PS 15:1_18:1

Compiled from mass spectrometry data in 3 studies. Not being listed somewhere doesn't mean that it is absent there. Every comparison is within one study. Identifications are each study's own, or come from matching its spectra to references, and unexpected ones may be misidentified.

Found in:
- basal ganglia (Mus musculus); 2 studies
- cerebellum (Mus musculus); 2 studies
- cerebral cortex (Mus musculus); 2 studies
- hippocampus (Mus musculus); 2 studies
- hypothalamus (Mus musculus); 2 studies
- medulla (Mus musculus); 2 studies
- midbrain (Mus musculus); 2 studies
- olfactory bulb (Mus musculus); 2 studies
- pons (Mus musculus); 2 studies
- thalamus (Mus musculus); 2 studies
- U2OS cells (Homo sapiens); 1 study

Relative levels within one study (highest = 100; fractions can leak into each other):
- Mus musculus: olfactory bulb 100, basal ganglia 44, cerebral cortex 41, hippocampus 38, down to medulla 7

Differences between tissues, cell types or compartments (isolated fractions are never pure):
- cerebellum vs cerebral cortex, both 16 weeks old — Mus musculus — 2.3× lower (n=16)
- cerebellum vs cerebral cortex — brain regions of 92-week-old wild-type C57BL/6N mice — 1.5× lower (n=16)
- olfactory bulb vs cerebral cortex — brain regions of 92-week-old wild-type C57BL/6N mice — 2.5× higher (n=15)